Title: IRE1α knockout versus wild-type mouse T cells: protein changes

Mouse T cells lacking IRE1α were compared with wild-type T cells. IRE1α is an ER-resident kinase and endonuclease that senses unfolded proteins and activates the transcription factor XBP1. The study places it upstream of the ER sheet protein CKAP4 in hypoxic T cells.

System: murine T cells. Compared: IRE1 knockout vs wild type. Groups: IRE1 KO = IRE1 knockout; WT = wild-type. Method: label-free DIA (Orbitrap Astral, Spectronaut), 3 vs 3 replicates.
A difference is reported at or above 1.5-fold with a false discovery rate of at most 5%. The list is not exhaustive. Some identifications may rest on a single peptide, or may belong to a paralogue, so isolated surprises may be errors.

Of 6924 proteins compared, 5 were higher and 82 lower in “IRE1 KO” than in “WT”.

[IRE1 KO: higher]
Leng1 (Leukocyte receptor cluster member 1 homolog): 1.8x, 3/3 agree, q=0.02; Rsrp1 (Arginine/serine-rich protein 1): 1.6x, 3/3 agree, q=9e-05; Aff4 (AF4/FMR2 family member 4): 1.5x, 3/3 agree, q=0.04; Mgmt (Methylated-DNA--protein-cysteine methyltransferase): 1.5x, 3/3 agree, q=0.04; Sufu (Suppressor of fused homolog): 1.5x, 3/3 agree, q=0.02.

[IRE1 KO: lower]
Gzmg (Granzyme G): 3.5x, 3/3 agree, q=0.0005; Irak2 (Interleukin-1 receptor-associated kinase-like 2): 3.4x, 3/3 agree, q=0.01; Gzmd (Granzyme D): 3.2x, 3/3 agree, q=9e-05; Eef2k (Eukaryotic elongation factor 2 kinase): 3.1x, 3/3 agree, q=0.008; Klhl18 (Kelch-like protein 18): 3x, 3/3 agree, q=0.03; Crim1 (Cysteine-rich motor neuron 1 protein): 2.8x, 3/3 agree, q=0.03; Ctnnd1 (Catenin delta-1): 2.3x, 2/2 agree, q=0.04; Gzme (Granzyme E): 2.3x, 3/3 agree, q=9e-05; Gzmf (Granzyme F): 2.2x, 3/3 agree, q=0.02; Prf1 (Perforin-1): 2.2x, 3/3 agree, q=3e-06; Ndfip2 (NEDD4 family-interacting protein 2): 2.2x, 3/3 agree, q=0.03; Gpld1 (Phosphatidylinositol-glycan-specific phospholipase D): 2.1x, 3/3 agree, q=0.002; Anxa3 (Annexin A3): 2.1x, 3/3 agree, q=0.002; Itk (Tyrosine-protein kinase ITK/TSK): 2.1x, 3/3 agree, q=0.004; Fxyd5 (FXYD domain-containing ion transport regulator 5): 2.1x, 3/3 agree, q=0.0002; Klhl11 (Kelch-like protein 11): 2.1x, 3/3 agree, q=0.03; Cramp1 (Protein cramped-like): 2x, 3/3 agree, q=0.02; Acvrl1 (Activin receptor type-1-like): 2x, 3/3 agree, q=0.03; Tent5a (Terminal nucleotidyltransferase 5A): 2x, 3/3 agree, q=0.004; Ace (Angiotensin-converting enzyme): 2x, 2/2 agree, q=0.01; Zbtb11 (Zinc finger and BTB domain-containing protein 11): 1.9x, 3/3 agree, q=0.05; Trim26 (Tripartite motif-containing protein 26): 1.9x, 3/3 agree, q=0.005; Itga3 (Integrin alpha-3): 1.9x, 3/3 agree, q=0.002; Septin8 (Septin-8): 1.9x, 2/2 agree, q=0.006; Abhd4 ((Lyso)-N-acylphosphatidylethanolamine lipase): 1.9x, 3/3 agree, q=0.04; Tgfbr2 (TGF-beta receptor type-2): 1.9x, 3/3 agree, q=0.01; Nos2 (Nitric oxide synthase, inducible): 1.9x, 3/3 agree, q=0.01.
Kdm5c (Lysine-specific demethylase 5C): 1.9x, 3/3 agree, q=6e-05; Itga2 (Integrin alpha-2): 1.9x, 3/3 agree, q=0.03; Mt2 (Metallothionein-2): 1.8x, 3/3 agree, q=1e-05; Cdh1 (Cadherin-1): 1.8x, 3/3 agree, q=0.004; Il1r2 (Interleukin-1 receptor type 2): 1.8x, 3/3 agree, q=0.003; Mpzl2 (Myelin protein zero-like protein 2): 1.8x, 3/3 agree, q=0.02; E4f1 (Transcription factor E4F1): 1.8x, 3/3 agree, q=0.02; Rgs1 (Regulator of G-protein signaling 1): 1.8x, 3/3 agree, q=0.01; Espn (Espin): 1.8x, 3/3 agree, q=9e-05; Procr (Endothelial protein C receptor): 1.8x, 3/3 agree, q=0.006; Adam8 (Disintegrin and metalloproteinase domain-containing protein 8): 1.8x, 3/3 agree, q=0.005; Ctsw (Cathepsin W): 1.8x, 3/3 agree, q=0.0001; Fyttd1 (UAP56-interacting factor): 1.7x, 3/3 agree, q=0.008; Myo1e (Unconventional myosin-Ie): 1.7x, 3/3 agree, q=2e-05; H2-Ab1 (H-2 class II histocompatibility antigen, A beta chain): 1.7x, 3/3 agree, q=0.0002; Lamc1 (Laminin subunit gamma-1): 1.7x, 3/3 agree, q=0.008; Kdm5b (Lysine-specific demethylase 5B): 1.7x, 3/3 agree, q=0.001; Nosip (Nitric oxide synthase-interacting protein): 1.7x, 3/3 agree, q=0.0006; Tsc22d3 (TSC22 domain family protein 3): 1.7x, 3/3 agree, q=0.003; Itm2c (Integral membrane protein 2C): 1.7x, 3/3 agree, q=0.04; Ammecr1 (Nuclear protein AMMECR1): 1.7x, 3/3 agree, q=0.03; Nfx1 (Transcriptional repressor NF-X1): 1.6x, 3/3 agree, q=0.0006; Ca2 (Carbonic anhydrase 2): 1.6x, 3/3 agree, q=0.02; Aebp2 (Zinc finger protein AEBP2): 1.6x, 3/3 agree, q=0.03; H2-Q8 (H-2 class I histocompatibility antigen, Q8 alpha chain): 1.6x, 3/3 agree, q=0.02; Myadm (Myeloid-associated differentiation marker): 1.6x, 3/3 agree, q=0.03; Mt3 (Metallothionein-3): 1.6x, 3/3 agree, q=9e-05.
Papss2 (Bifunctional 3'-phosphoadenosine 5'-phosphosulfate synthase 2): 1.6x, 3/3 agree, q=0.002; Cmip (C-Maf-inducing protein): 1.6x, 3/3 agree, q=0.02; Bhlhe40 (Class E basic helix-loop-helix protein 40): 1.6x, 3/3 agree, q=0.002; Gzma (Granzyme A): 1.6x, 3/3 agree, q=5e-05; Smox (Spermine oxidase): 1.6x, 3/3 agree, q=0.02; Tstd2 (Thiosulfate sulfurtransferase/rhodanese-like domain-containing protein 2): 1.6x, 3/3 agree, q=0.0007; Mcf2l (Guanine nucleotide exchange factor DBS): 1.6x, 3/3 agree, q=0.0002; Itgb7 (Integrin beta-7): 1.6x, 3/3 agree, q=0.0003; Selenok (Selenoprotein K): 1.6x, 3/3 agree, q=0.03; Pros1 (Vitamin K-dependent protein S): 1.6x, 3/3 agree, q=0.01; Gvin1 (Interferon-induced very large GTPase 1): 1.6x, 3/3 agree, q=5e-05; Mt1 (Metallothionein-1): 1.6x, 3/3 agree, q=5e-05; Elmo2 (Engulfment and cell motility protein 2): 1.6x, 3/3 agree, q=0.01; Plekhf1 (Pleckstrin homology domain-containing family F member 1): 1.6x, 3/3 agree, q=0.009; Vps8 (Vacuolar protein sorting-associated protein 8 homolog): 1.6x, 3/3 agree, q=0.03; Pear1 (Platelet endothelial aggregation receptor 1): 1.6x, 3/3 agree, q=0.05; Shprh (E3 ubiquitin-protein ligase SHPRH): 1.6x, 3/3 agree, q=0.01; Ncf4 (Neutrophil cytosol factor 4): 1.6x, 3/3 agree, q=0.02; Alpk2 (Alpha-protein kinase 2): 1.5x, 3/3 agree, q=0.04; Mtmr6 (Phosphatidylinositol-3,5-bisphosphate 3-phosphatase MTMR6): 1.5x, 3/3 agree, q=0.0002; Smim20 (Small integral membrane protein 20): 1.5x, 3/3 agree, q=0.02; Gipc2 (PDZ domain-containing protein GIPC2): 1.5x, 3/3 agree, q=0.02; Daam1 (Disheveled-associated activator of morphogenesis 1): 1.5x, 3/3 agree, q=0.04; Runx1 (Runt-related transcription factor 1): 1.5x, 3/3 agree, q=0.01; Epcam (Epithelial cell adhesion molecule): 1.5x, 3/3 agree, q=0.02; Sorbs3 (Vinexin): 1.5x, 3/3 agree, q=0.01; Crmp1 (Dihydropyrimidinase-related protein 1): 1.5x, 3/3 agree, q=0.0002.
Dgat1 (Diacylglycerol O-acyltransferase 1): 1.5x, 3/3 agree, q=0.02.

Perforin and several granzymes (D, E, F and G) are lower without IRE1α, suggesting a weaker cytotoxic granule program. The T cell signalling kinase ITK and the receptor TGFBR2 are also reduced, while few proteins increase.